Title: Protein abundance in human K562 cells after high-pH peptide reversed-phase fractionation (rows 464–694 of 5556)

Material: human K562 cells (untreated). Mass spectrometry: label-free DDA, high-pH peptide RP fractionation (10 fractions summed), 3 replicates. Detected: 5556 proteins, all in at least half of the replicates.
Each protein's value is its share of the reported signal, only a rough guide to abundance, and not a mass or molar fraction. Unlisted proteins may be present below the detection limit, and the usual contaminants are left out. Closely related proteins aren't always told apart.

rank	gene_name	description	share (ppm)
464	EZR	Ezrin	410
465	THRAP3	Thyroid hormone receptor-associated protein 3	410
466	SAFB2	Scaffold attachment factor B2	410
467	PUF60	Poly(U)-binding-splicing factor PUF60	410
468	POLD1	DNA polymerase delta catalytic subunit	410
469	CDK1	Cyclin-dependent kinase 1	410
470	UBE2N	Ubiquitin-conjugating enzyme E2 N	410
471	HSD17B10	3-hydroxyacyl-CoA dehydrogenase type-2	410
472	USP14	Ubiquitin carboxyl-terminal hydrolase 14	410
473	MPP1	55 kDa erythrocyte membrane protein	400
474	PSME4	Proteasome activator complex subunit 4	400
475	PSMC5	26S proteasome regulatory subunit 8	400
476	AP2A1	AP-2 complex subunit alpha-1	400
477	PRMT1	Protein arginine N-methyltransferase 1	400
478	COX5A	Cytochrome c oxidase subunit 5A, mitochondrial	400
479	ACIN1	Apoptotic chromatin condensation inducer in the nucleus	400
480	NPEPPS	Puromycin-sensitive aminopeptidase	400
481	RPL27	Large ribosomal subunit protein eL27	400
482	ABCE1	ATP-binding cassette sub-family E member 1	400
483	AIFM1	Apoptosis-inducing factor 1, mitochondrial	400
484	SUB1	Activated RNA polymerase II transcriptional coactivator p15	400
485	TXNRD1	Thioredoxin reductase 1, cytoplasmic	390
486	UBE2V1	Ubiquitin-conjugating enzyme E2 variant 1	390
487	USP7	Ubiquitin carboxyl-terminal hydrolase 7	390
488	UBR5	E3 ubiquitin-protein ligase UBR5	390
489	PSAP	Prosaposin	390
490	NRDC	Nardilysin	390
491	DCTN1	Dynactin subunit 1	390
492	FKBP5	Peptidyl-prolyl cis-trans isomerase FKBP5	390
493	PSMD6	26S proteasome non-ATPase regulatory subunit 6	390
494	SDHA	Succinate dehydrogenase [ubiquinone] flavoprotein subunit, mitochondrial	390
495	ELAVL1	ELAV-like protein 1	390
496	ATP5PO	ATP synthase peripheral stalk subunit OSCP, mitochondrial	390
497	SMC2	Structural maintenance of chromosomes protein 2	390
498	APRT	Adenine phosphoribosyltransferase	390
499	CDC5L	Cell division cycle 5-like protein	390
500	SSRP1	FACT complex subunit SSRP1	390
501	MDH1	Malate dehydrogenase, cytoplasmic	390
502	ETFA	Electron transfer flavoprotein subunit alpha, mitochondrial	390
503	RAB11B	Ras-related protein Rab-11B	380
504	NUMA1	Nuclear mitotic apparatus protein 1	380
505	SNRPB	Small nuclear ribonucleoprotein-associated proteins B and B'	380
506	SRRT	Serrate RNA effector molecule homolog	380
507	NDUFS2	NADH dehydrogenase [ubiquinone] iron-sulfur protein 2, mitochondrial	380
508	RPL8	Large ribosomal subunit protein uL2	380
509	GOT1	Aspartate aminotransferase, cytoplasmic	380
510	DKC1	H/ACA ribonucleoprotein complex subunit DKC1	380
511	PELP1	Proline-, glutamic acid- and leucine-rich protein 1	380
512	HYOU1	Hypoxia up-regulated protein 1	380
513	MRPS7	Small ribosomal subunit protein uS7m	380
514	ADNP	Activity-dependent neuroprotector homeobox protein	380
515	TCOF1	Treacle protein	380
516	UAP1	UDP-N-acetylhexosamine pyrophosphorylase	380
517	LRRC47	Leucine-rich repeat-containing protein 47	380
518	PSMA2	Proteasome subunit alpha type-2	380
519	UBA6	Ubiquitin-like modifier-activating enzyme 6	380
520	NT5DC1	5'-nucleotidase domain-containing protein 1	380
521	DNAJC7	DnaJ homolog subfamily C member 7	380
522	WDR12	Ribosome biogenesis protein WDR12	380
523	ATAD3A	ATPase family AAA domain-containing protein 3A	380
524	PSMC6	26S proteasome regulatory subunit 10B	380
525	PSMD13	26S proteasome non-ATPase regulatory subunit 13	380
526	ECPAS	Proteasome adapter and scaffold protein ECM29	370
527	GTF2I	General transcription factor II-I	370
528	ACACA	Acetyl-CoA carboxylase 1	370
529	DNM2	Dynamin-2	370
530	CLTA	Clathrin light chain A	370
531	GNL2	Nucleolar GTP-binding protein 2	370
532	DHX30	ATP-dependent RNA helicase DHX30	370
533	NAT10	RNA cytidine acetyltransferase	370
534	RBM14	RNA-binding protein 14	370
535	MSH2	DNA mismatch repair protein Msh2	370
536	NUP153	Nuclear pore complex protein Nup153	370
537	NDUFV1	NADH dehydrogenase [ubiquinone] flavoprotein 1, mitochondrial	360
538	KDM1A	Lysine-specific histone demethylase 1A	360
539	SNRPD3	Small nuclear ribonucleoprotein Sm D3	360
540	NOLC1	Nucleolar and coiled-body phosphoprotein 1	360
541	RPL30	Large ribosomal subunit protein eL30	360
542	RRM1	Ribonucleoside-diphosphate reductase large subunit	360
543	BLMH	Bleomycin hydrolase	360
544	PNPT1	Polyribonucleotide nucleotidyltransferase 1, mitochondrial	350
545	LMNB2	Lamin-B2	350
546	CMBL	Carboxymethylenebutenolidase homolog	350
547	TBCA	Tubulin-specific chaperone A	350
548	IPO11	Importin-11	350
549	SRSF9	Serine/arginine-rich splicing factor 9	350
550	EIF3M	Eukaryotic translation initiation factor 3 subunit M	350
551	YBX1	Y-box-binding protein 1	350
552	PFDN6	Prefoldin subunit 6	350
553	PFKP	ATP-dependent 6-phosphofructokinase, platelet type	350
554	CNOT1	CCR4-NOT transcription complex subunit 1	350
555	RBM39	RNA-binding protein 39	340
556	NOB1	RNA-binding protein NOB1	340
557	EIF4B	Eukaryotic translation initiation factor 4B	340
558	RIF1	Telomere-associated protein RIF1	340
559	PSME3	Proteasome activator complex subunit 3	340
560	DNMT1	DNA (cytosine-5)-methyltransferase 1	340
561	RPS14	Small ribosomal subunit protein uS11	340
562	RPL26	Large ribosomal subunit protein uL24	340
563	TBRG4	FAST kinase domain-containing protein 4	340
564	SRI	Sorcin	340
565	MAGEB2	Melanoma-associated antigen B2	340
566	PNN	Pinin	340
567	SLC3A2	Amino acid transporter heavy chain SLC3A2	340
568	KIF14	Kinesin-like protein KIF14	340
569	RPL32	Large ribosomal subunit protein eL32	340
570	RAB10	Ras-related protein Rab-10	340
571	CMSS1	Protein CMSS1	340
572	NOP56	Nucleolar protein 56	340
573	SUPT6H	Transcription elongation factor SPT6	340
574	COX4I1	Cytochrome c oxidase subunit 4 isoform 1, mitochondrial	330
575	SRSF11	Serine/arginine-rich splicing factor 11	330
576	RNPEP	Aminopeptidase B	330
577	SON	Protein SON	330
578	CANX	Calnexin	330
579	RANGAP1	Ran GTPase-activating protein 1	330
580	HDLBP	Vigilin	330
581	EIF3G	Eukaryotic translation initiation factor 3 subunit G	330
582	PWP2	Periodic tryptophan protein 2 homolog	330
583	PDLIM5	PDZ and LIM domain protein 5	330
584	RBM28	RNA-binding protein 28	330
585	INTS3	Integrator complex subunit 3	330
586	PAK2	Serine/threonine-protein kinase PAK 2	330
587	WDR3	WD repeat-containing protein 3	330
588	MYBBP1A	Myb-binding protein 1A	330
589	RTCB	RNA-splicing ligase RtcB homolog	330
590	MAT2A	S-adenosylmethionine synthase isoform type-2	330
591	HSD17B4	Peroxisomal multifunctional enzyme type 2	330
592	SMC3	Structural maintenance of chromosomes protein 3	330
593	UHRF1	E3 ubiquitin-protein ligase UHRF1	320
594	CORO1C	Coronin-1C	320
595	MAPRE1	Microtubule-associated protein RP/EB family member 1	320
596	ATP6V1A	V-type proton ATPase catalytic subunit A	320
597	KIF5B	Kinesin-1 heavy chain	320
598	RPL13	Large ribosomal subunit protein eL13	320
599	SKP2	S-phase kinase-associated protein 2	320
600	VPS26A	Vacuolar protein sorting-associated protein 26A	320
601	CCDC124	Coiled-coil domain-containing protein 124	320
602	NCAPD2	Condensin complex subunit 1	320
603	NUP188	Nucleoporin NUP188	320
604	PSAT1	Phosphoserine aminotransferase	320
605	EIF4G2	Eukaryotic translation initiation factor 4 gamma 2	320
606	XPO7	Exportin-7	320
607	MYO18A	Unconventional myosin-XVIIIa	320
608	BAG6	Large proline-rich protein BAG6	320
609	PCMT1	Protein-L-isoaspartate(D-aspartate) O-methyltransferase	320
610	GSR	Glutathione reductase, mitochondrial	320
611	PUS7	Pseudouridylate synthase 7 homolog	320
612	DNAJA1	DnaJ homolog subfamily A member 1	320
613	HINT1	Adenosine 5'-monophosphoramidase HINT1	320
614	ACADVL	Very long-chain specific acyl-CoA dehydrogenase, mitochondrial	320
615	SRM	Spermidine synthase	320
616	PSMC1	26S proteasome regulatory subunit 4	320
617	LRBA	Lipopolysaccharide-responsive and beige-like anchor protein	320
618	BCLAF1	Bcl-2-associated transcription factor 1	310
619	PPID	Peptidyl-prolyl cis-trans isomerase D	310
620	CEBPZ	CCAAT/enhancer-binding protein zeta	310
621	RBM25	RNA-binding protein 25	310
622	COPB1	Coatomer subunit beta	310
623	PSMB2	Proteasome subunit beta type-2	310
624	OSBP	Oxysterol-binding protein 1	310
625	ABCF1	ATP-binding cassette sub-family F member 1	310
626	STAT5A	Signal transducer and activator of transcription 5A	310
627	PRPF6	Pre-mRNA-processing factor 6	310
628	MYL4	Myosin light chain 4	310
629	RALY	RNA-binding protein Raly	310
630	RPL18A	Large ribosomal subunit protein eL20	310
631	SAR1A	Small COPII coat GTPase SAR1A	310
632	PRRC2A	Protein PRRC2A	310
633	UBE3C	Ubiquitin-protein ligase E3C	310
634	DDX19A	ATP-dependent RNA helicase DDX19A	310
635	TGM2	Protein-glutamine gamma-glutamyltransferase 2	310
636	FEN1	Flap endonuclease 1	310
637	CLUH	Clustered mitochondria protein homolog	310
638	NME1	Nucleoside diphosphate kinase A	310
639	IGF2BP3	Insulin-like growth factor 2 mRNA-binding protein 3	300
640	THOC2	THO complex subunit 2	300
641	COPG2	Coatomer subunit gamma-2	300
642	PSMD4	26S proteasome non-ATPase regulatory subunit 4	300
643	PRDX3	Thioredoxin-dependent peroxide reductase, mitochondrial	300
644	SNRPD1	Small nuclear ribonucleoprotein Sm D1	300
645	CAB39	Calcium-binding protein 39	300
646	TCERG1	Transcription elongation regulator 1	300
647	GRSF1	G-rich sequence factor 1	300
648	PGM2	Phosphopentomutase	300
649	ATP5F1C	ATP synthase F(1) complex subunit gamma, mitochondrial	300
650	PKLR	Pyruvate kinase PKLR	300
651	SMARCA4	SWI/SNF-related matrix-associated actin-dependent regulator of chromatin subfamily A member 4	300
652	SERPINH1	Serpin H1	300
653	SYMPK	Symplekin	300
654	STRAP	Serine-threonine kinase receptor-associated protein	290
655	HNRNPUL2	Heterogeneous nuclear ribonucleoprotein U-like protein 2	290
656	SEPTIN11	Septin-11	290
657	MTA2	Metastasis-associated protein MTA2	290
658	CHORDC1	Cysteine and histidine-rich domain-containing protein 1	290
659	PSMD7	26S proteasome non-ATPase regulatory subunit 7	290
660	PRRC2C	Protein PRRC2C	290
661	U2SURP	U2 snRNP-associated SURP motif-containing protein	290
662	RSL1D1	Ribosomal L1 domain-containing protein 1	290
663	MTPN	Myotrophin	290
664	CBS	Cystathionine beta-synthase	290
665	ACAT2	Acetyl-CoA acetyltransferase, cytosolic	290
666	RPS6	Small ribosomal subunit protein eS6	290
667	EHD1	EH domain-containing protein 1	290
668	PABPN1	Polyadenylate-binding protein 2	290
669	MAGOH	Protein mago nashi homolog	290
670	PYCR2	Pyrroline-5-carboxylate reductase 2	290
671	NUP107	Nuclear pore complex protein Nup107	290
672	ERP29	Endoplasmic reticulum resident protein 29	290
673	EIF6	Eukaryotic translation initiation factor 6	290
674	GNL1	Guanine nucleotide-binding protein-like 1	290
675	SF3A3	Splicing factor 3A subunit 3	290
676	SUGT1	Protein SGT1 homolog	290
677	NUP98	Nuclear pore complex protein Nup98-Nup96	290
678	SEC31A	Protein transport protein Sec31A	290
679	GAPVD1	GTPase-activating protein and VPS9 domain-containing protein 1	290
680	AQR	RNA helicase aquarius	290
681	NUP133	Nuclear pore complex protein Nup133	290
682	PSMD12	26S proteasome non-ATPase regulatory subunit 12	290
683	TPP2	Tripeptidyl-peptidase 2	290
684	CCAR1	Cell division cycle and apoptosis regulator protein 1	290
685	APEX1	DNA repair nuclease/redox regulator APEX1	290
686	POLR2A	DNA-directed RNA polymerase II subunit RPB1	280
687	OGT	UDP-N-acetylglucosamine--peptide N-acetylglucosaminyltransferase 110 kDa subunit	280
688	DDX46	Probable ATP-dependent RNA helicase DDX46	280
689	ACAT1	Acetyl-CoA acetyltransferase, mitochondrial	280
690	ATXN2L	Ataxin-2-like protein	280
691	ALDH18A1	Delta-1-pyrroline-5-carboxylate synthase	280
692	NDUFS1	NADH-ubiquinone oxidoreductase 75 kDa subunit, mitochondrial	280
693	CAPZA1	F-actin-capping protein subunit alpha-1	280
694	SMS	Spermine synthase	280